JEQ12_011109 (DNA damage-binding protein 1) in Ovis aries

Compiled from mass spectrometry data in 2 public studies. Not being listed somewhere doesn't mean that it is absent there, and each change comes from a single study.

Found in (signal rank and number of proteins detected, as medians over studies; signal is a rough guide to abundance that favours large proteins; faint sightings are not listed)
liver | rank 580 of 4800 (1 study)

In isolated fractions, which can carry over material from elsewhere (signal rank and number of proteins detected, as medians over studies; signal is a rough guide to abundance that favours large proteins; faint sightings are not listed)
amniotic epithelial cells, microvesicle-depleted culture medium | rank 440 of 2100 (1 study)
amniotic epithelial cells, culture medium | rank 570 of 2400 (1 study)